== Gallus gallus EIF2B3 (NTP_transferase domain-containing protein) [F1NBJ8] ==

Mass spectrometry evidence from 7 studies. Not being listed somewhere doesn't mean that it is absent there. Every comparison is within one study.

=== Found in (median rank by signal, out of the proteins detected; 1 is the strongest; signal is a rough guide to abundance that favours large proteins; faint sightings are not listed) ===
- brain [#1600 of 6300 (1 study)]
- midbrain [#1600 of 5800 (1 study)]
- DT40 cells [#1700 of 5100 (2 studies, 1400 to 1900)]
- bursa of Fabricius (Gallus gallus with Reticuloendotheliosis virus) [#2200 of 5600 (1 study)]
- chondrogenic micromass culture [#2500 of 5900 (1 study)]
- liver [#2600 of 5300 (1 study)]